Potassium voltage-gated channel subfamily A member 4 (Kcna4), Rattus norvegicus

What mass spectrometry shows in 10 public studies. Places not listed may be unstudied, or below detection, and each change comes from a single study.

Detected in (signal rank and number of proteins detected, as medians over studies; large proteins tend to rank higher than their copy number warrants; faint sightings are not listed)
nucleus accumbens | #1900 of 5900 (2 studies, 1800 to 2000)
brain | #2300 of 5500 (2 studies, 1500 to 3100)
frontal cortex | #2900 of 6700 (1 study)
lateral septum | #2200 of 3800 (1 study)
hippocampus | #3500 of 8000 (3 studies, 1700 to 3500)
spinal cord | #4600 of 7100 (1 study)

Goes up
MCAO with 1 day reperfusion vs sham, in right cerebral cortex of adult rats: 2.3× (n=4)
MCAO with 7 days reperfusion vs sham, in right cerebral cortex of adult rats: 2.6× (n=4)